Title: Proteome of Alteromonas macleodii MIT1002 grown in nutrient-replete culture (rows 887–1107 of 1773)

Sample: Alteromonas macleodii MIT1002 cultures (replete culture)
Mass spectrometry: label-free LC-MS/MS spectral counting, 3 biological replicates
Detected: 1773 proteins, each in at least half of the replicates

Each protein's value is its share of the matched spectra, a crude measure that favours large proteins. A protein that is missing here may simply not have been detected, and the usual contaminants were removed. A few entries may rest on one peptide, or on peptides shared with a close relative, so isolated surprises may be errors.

rank	gene or accession	protein	share (%)
887	VTP50654.1	DNA topoisomerase IV subunit B	0.034
888	VTP50492.1	hypothetical protein MIT1002_00509	0.034
889	VTP53317.1		0.034
890	VTP54553.1	nicotinate-nucleotide pyrophosphorylase [carboxylating]	0.034
891	VTP56274.1	Polyisoprenoid-binding protein YceI	0.034
892	VTP54121.1	23S rRNA m(2)A-2503 methyltransferase	0.032
893	VTP55730.1	ArsR family	0.032
894	VTP50772.1	(p)ppGpp synthetase I	0.032
895	VTP50604.1	RNA polymerase	0.032
896	VTP52568.1	Enoyl-CoA hydratase/isomerase	0.032
897	VTP51981.1	Exodeoxyribonuclease I subunit C	0.032
898	VTP53177.1	flavodoxin I	0.032
899	VTP53992.1		0.032
900	VTP54006.1	FKBP-type peptidyl-prolyl cis-trans isomerase SlyD	0.032
901	VTP55517.1	CBS domain-containing protein	0.032
902	VTP54004.1	hypothetical protein MIT1002_02724	0.032
903	VTP54291.1	type II secretion system protein A	0.032
904	VTP51646.1	uncharacterized zinc-type alcohol dehydrogenase-like protein	0.032
905	VTP53721.1	hypothetical protein MIT1002_02576	0.032
906	VTP51066.1	flagellar motor switch protein FliM	0.032
907	VTP55624.1	Sulfotransferase family protein	0.032
908	VTP51272.1	hypothetical protein MIT1002_01299	0.032
909	VTP50027.1	Carbonic anhydrase or acetyltransferase	0.032
910	VTP51394.1	Multidrug efflux pump subunit AcrB	0.032
911	VTP55970.1	SSU ribosomal protein S12P	0.032
912	VTP52900.1	thiosulfate/3-mercaptopyruvate sulfurtransferase	0.032
913	VTP50225.1	histidine kinase	0.032
914	VTP50504.1	5-(carboxyamino)imidazole ribonucleotide mutase	0.032
915	VTP50378.1	SSU ribosomal protein S17P	0.032
916	VTP56140.1	SSU ribosomal protein S18P	0.032
917	VTP51530.1	thiopurine S-methyltransferase	0.032
918	VTP52808.1	4-oxalocrotonate decarboxylase	0.032
919	VTP55925.1	carbon starvation protein	0.032
920	VTP52910.1	LuxR family	0.032
921	VTP50807.1	lipopolysaccharide export system protein LptA	0.032
922	VTP52000.1	ATP-dependent helicase HrpA	0.032
923	VTP50471.1	protein translocase subunit secB	0.032
924	VTP55865.1	EAL and modified HD-GYP domain-containing signal transduction protein	0.032
925	VTP55962.1	hypothetical protein MIT1002_03727	0.032
926	VTP52610.1	3-oxoacid CoA-transferase subunit B	0.032
927	VTP53639.1	pilus assembly protein FimV	0.032
928	VTP51016.1	flagellar hook protein FlgE	0.032
929	VTP50228.1	tRNA (guanine-N(7)-)-methyltransferase	0.032
930	VTP50352.1	Sugar phosphate isomerase/epimerase	0.032
931	VTP52270.1	tRNA (5-methylaminomethyl-2-thiouridylate)-methyltransferase	0.032
932	VTP54217.1	FAD binding domain-containing protein	0.032
933	VTP54255.1	hypothetical protein MIT1002_02858	0.032
934	VTP54602.1	16S rRNA (cytosine1402-N4)-methyltransferase	0.032
935	VTP58042.1	ParB family	0.032
936	VTP50734.1	TonB-dependent receptor	0.032
937	VTP51912.1	penicillin amidase	0.03
938	VTP53361.1	hypothetical protein MIT1002_02384	0.03
939	VTP50377.1	LSU ribosomal protein L29P	0.03
940	VTP55331.1	Outer membrane protein OmpA	0.03
941	VTP55197.1	Thioredoxin-like	0.03
942	VTP55594.1	Multidrug resistance efflux pump	0.03
943	VTP55901.1	glutamate decarboxylase	0.03
944	VTP53329.1	LysR family	0.03
945	VTP50945.1	phospholipid-binding lipoprotein MlaA	0.03
946	VTP50168.1	hypothetical chaperone protein	0.03
947	VTP50415.1	Hpt sensor hybrid histidine kinase	0.03
948	VTP55499.1	hypothetical protein MIT1002_03497	0.03
949	VTP51766.1	Uncharacterized membrane protein	0.03
950	VTP52164.1	SSU ribosomal protein S15P	0.03
951	VTP51136.1	outer membrane transport energization protein ExbD	0.03
952	VTP55720.1	4-hydroxy-3-polyprenylbenzoate decarboxylase	0.03
953	VTP53119.1	glutathione peroxidase	0.03
954	VTP55050.1	hypothetical protein MIT1002_03267	0.03
955	VTP50007.1	hypothetical protein MIT1002_00010	0.03
956	VTP50676.1	SulP family	0.03
957	VTP51238.1	adenylylsulfate kinase	0.03
958	VTP54259.1	Sulfotransferase family protein	0.03
959	VTP51985.1	beta-aspartyl-peptidase (threonine type)	0.03
960	VTP55634.1	Sulfotransferase family protein	0.03
961	VTP56320.1	NAD(P) transhydrogenase subunit beta	0.03
962	VTP55764.1	NADPH-glutathione reductase	0.03
963	VTP50480.1	ribosome biogenesis GTPase	0.03
964	VTP53845.1	phosphoribosyl-ATP pyrophosphatase /phosphoribosyl-AMP cyclohydrolase	0.03
965	VTP52138.1	LysR family	0.03
966	VTP52558.1	D-lactate dehydrogenase	0.03
967	VTP50819.1	DegS peptidase. Serine peptidase. MEROPS family S01B	0.03
968	VTP56578.1		0.03
969	VTP56080.1	GTP-binding protein HflX	0.03
970	VTP52520.1	6-glucosidases	0.028
971	VTP52300.1	L-asparaginase	0.028
972	VTP50712.1	DNA primase	0.028
973	VTP54205.1	malate synthase	0.028
974	VTP50226.1	glycogen synthase (ADP-glucose)	0.028
975	VTP52382.1	Mechanosensitive ion channel	0.028
976	VTP52680.1	23S rRNA m(2)G-2445 methyltransferase	0.028
977	VTP50236.1	OmpR family	0.028
978	VTP51738.1	2-dioxygenase	0.028
979	VTP50983.1	Undecaprenyl pyrophosphate synthetase	0.028
980	VTP55752.1	DNA-3-methyladenine glycosylase I	0.028
981	VTP54622.1	Glutaredoxin-family domain-containing protein	0.028
982	VTP50967.1	Protein of unknown function (DUF3192)	0.028
983	VTP52314.1	D-transpeptidase	0.028
984	VTP51602.1	magnesium and cobalt transporter	0.028
985	VTP50393.1	membrane-bound lytic murein transglycosylase B	0.028
986	VTP54470.1	phytochrome sensor hybrid histidine kinase	0.028
987	VTP56238.1	hypothetical protein MIT1002_03866	0.028
988	VTP52802.1	2-oxopent-4-enoate/cis-2-oxohex-4-enoate hydratase	0.028
989	VTP55523.1	Na+/proline symporter	0.028
990	VTP55235.1	fatty-acyl-CoA synthase	0.028
991	VTP53363.1	hypothetical protein MIT1002_02385	0.028
992	VTP52578.1	6-pyruvoyl tetrahydropterin synthase	0.028
993	VTP54594.1	UDP-N-acetylmuramoyl-tripeptide--D-alanyl-D-alanine ligase	0.028
994	VTP50760.1	4-hydroxythreonine-4-phosphate dehydrogenase	0.028
995	VTP53209.1		0.028
996	VTP52098.1	thymidylate kinase	0.028
997	VTP51746.1	diguanylate cyclase (GGDEF) domain-containing protein	0.028
998	VTP50150.1	diaminopimelate epimerase	0.028
999	VTP54034.1	4-hydroxy-3-methylbut-2-enyl diphosphate reductase	0.028
1000	VTP52580.1	Peptidase family M23	0.028
1001	VTP50397.1	hypothetical protein MIT1002_00412	0.028
1002	VTP56617.1	glutamate 5-kinase	0.028
1003	VTP58132.1	CheY chemotaxis protein or a CheY-like REC (receiver) domain	0.028
1004	VTP50949.1	capsular polysaccharide transport system permease protein	0.028
1005	VTP52672.1	Photosynthesis system II assembly factor YCF48	0.028
1006	VTP54175.1	voltage-gated potassium channel	0.028
1007	VTP52126.1	Acyl-CoA dehydrogenase	0.028
1008	VTP52500.1	succinate dehydrogenase subunit D	0.028
1009	VTP54555.1	type IV pilus assembly protein PilA	0.028
1010	VTP56452.1	molecular chaperone Hsp33	0.028
1011	VTP53990.1		0.026
1012	VTP52710.1	replication region DNA-binding N-term	0.026
1013	VTP52170.1	Predicted amidohydrolase	0.026
1014	VTP51077.1	RNA polymerase	0.026
1015	VTP52244.1	hypothetical protein MIT1002_01815	0.026
1016	VTP52964.1	orotidine-5'-phosphate decarboxylase	0.026
1017	VTP52552.1	hypothetical protein MIT1002_01971	0.026
1018	VTP54281.1	PEP-CTERM system associated/exopolysaccharide biosynthesis polyprenyl glycosylphosphotransferase	0.026
1019	VTP53981.1	GTP-binding protein Era	0.026
1020	VTP51414.1	ATP-grasp superfamily	0.026
1021	VTP50998.1	hypothetical protein MIT1002_01023	0.026
1022	VTP54557.1	type IV pilus assembly protein PilC	0.026
1023	VTP50558.1	octaprenyl-diphosphate synthase	0.026
1024	VTP50800.1	magnesium transporter	0.026
1025	VTP56748.1	chromosome partitioning protein	0.026
1026	VTP55191.1	Serine protease	0.026
1027	VTP55123.1	2-deoxy-D-gluconate 3-dehydrogenase	0.026
1028	VTP52028.1	Ig-like domain (group 1)	0.026
1029	VTP54215.1	Tat (twin-arginine translocation) pathway signal sequence	0.026
1030	VTP52930.1	modulator of FtsH protease	0.026
1031	VTP53514.1		0.026
1032	VTP50609.1	2-C-methyl-D-erythritol 2	0.026
1033	VTP56378.1	chaperonin GroES	0.026
1034	VTP54350.1	enoyl-CoA hydratase	0.026
1035	VTP53673.1	G3E family	0.026
1036	VTP53873.1	hypothetical protein MIT1002_02653	0.026
1037	VTP53193.1	putative redox protein	0.026
1038	VTP54159.1	protein translocase subunit secF	0.026
1039	VTP51096.1	SulP family	0.026
1040	VTP50024.1	outer membrane protein	0.026
1041	VTP52197.1	C-terminal processing protease CtpA/Prc	0.026
1042	VTP52572.1	hypothetical protein MIT1002_01981	0.026
1043	VTP51095.1	carbonic anhydrase	0.026
1044	VTP56106.1	chemotaxis protein CheX	0.026
1045	VTP52684.1	ATP-binding cassette	0.026
1046	VTP54269.1	hypothetical protein MIT1002_02865	0.026
1047	VTP56236.1	outer membrane lipoprotein-sorting protein	0.026
1048	VTP53059.1	molybdopterin molybdochelatase	0.026
1049	VTP51432.1	alpha-aspartyl dipeptidase. Serine peptidase. MEROPS family S51	0.026
1050	VTP50354.1	Predicted dehydrogenase	0.026
1051	VTP53283.1	Uncharacterized conserved protein	0.026
1052	VTP54659.1	hypothetical protein MIT1002_03061	0.025
1053	VTP51229.1	7-carboxy-7-deazaguanine synthase	0.024
1054	VTP55921.1	Hemolysin	0.024
1055	VTP50821.1	hypothetical protein MIT1002_00843	0.024
1056	VTP50437.1	type IV pilus assembly protein PilN	0.024
1057	VTP51060.1	flagellar motor switch protein FliG	0.024
1058	VTP50023.1	coproporphyrinogen oxidase	0.024
1059	VTP53729.1	NhaB family	0.024
1060	VTP53207.1	5'-deoxynucleotidase	0.024
1061	VTP50381.1	CPA1 family	0.024
1062	VTP55686.1	SSU ribosomal protein S14P	0.024
1063	VTP56464.1	type II secretion system protein G (GspG)	0.024
1064	VTP55554.1		0.024
1065	VTP54324.1	LacI family	0.024
1066	VTP55058.1	phosphate:Na+ symporter	0.024
1067	VTP53707.1	choline dehydrogenase	0.024
1068	VTP55929.1	Uncharacterized conserved protein	0.024
1069	VTP53351.1	response regulator receiver protein	0.024
1070	VTP53994.1	RNA polymerase	0.024
1071	VTP51348.1	Cell division and transport-associated protein TolA	0.024
1072	VTP52856.1	Glutamate synthase domain-containing protein 2	0.024
1073	VTP53701.1		0.024
1074	VTP56014.1	small conductance mechanosensitive channel	0.024
1075	VTP52688.1	ribosome modulation factor	0.024
1076	VTP54507.1	Xaa-Pro aminopeptidase	0.024
1077	VTP51282.1	MFP subunit	0.024
1078	VTP50040.1	TetR family	0.024
1079	VTP54464.1	hypothetical protein MIT1002_02962	0.024
1080	VTP52006.1	23S rRNA m(5)C-1962 methyltransferase	0.024
1081	VTP56490.1	ADP-ribose diphosphatase	0.024
1082	VTP50809.1	3-deoxy-D-manno-octulosonate 8-phosphate phosphatase (KDO 8-P phosphatase)	0.024
1083	VTP50470.1	glycerol 3-phosphate dehydrogenase (NAD(P)+)	0.024
1084	VTP55363.1	peptide-methionine (S)-S-oxide reductase	0.024
1085	VTP54167.1	S-adenosylmethionine--tRNA ribosyltransferase-isomerase	0.024
1086	VTP56442.1	two component transcriptional regulator	0.024
1087	VTP50893.1	Outer membrane protein beta-barrel domain-containing protein	0.024
1088	VTP51648.1	hypothetical protein MIT1002_01508	0.024
1089	VTP53335.1	PRC-barrel domain-containing protein	0.024
1090	VTP55722.1	aquacobalamin reductase / NAD(P)H-flavin reductase	0.024
1091	VTP52152.1	response regulator receiver modulated metal dependent phosphohydrolase	0.024
1092	VTP50174.1	hypothetical protein MIT1002_00183	0.024
1093	VTP55169.1	3-hydroxyisobutyrate dehydrogenase	0.024
1094	VTP50097.1	guanylate kinase	0.024
1095	VTP54897.1	1-acyl-sn-glycerol-3-phosphate acyltransferase	0.024
1096	VTP54177.1	Protein of unknown function (DUF2491)	0.024
1097	VTP51183.1	bacterial peptide chain release factor 2 (bRF-2)	0.024
1098	VTP51074.1	flagellar biosynthesis protein FlhA	0.024
1099	VTP53045.1	tRNA (cmo5U34)-methyltransferase	0.024
1100	VTP51076.1	flagellar biosynthesis protein FlhG	0.024
1101	VTP52072.1	ribosomal large subunit pseudouridine synthase C	0.024
1102	VTP53183.1	D-alanine transaminase	0.024
1103	VTP50145.1	serine O-acetyltransferase	0.024
1104	VTP52604.1	hypothetical protein MIT1002_01997	0.024
1105	VTP56294.1	putative ABC transport system substrate-binding protein	0.024
1106	VTP53315.1	DNA helicase/exodeoxyribonuclease V	0.024
1107	VTP53520.1	catalase	0.024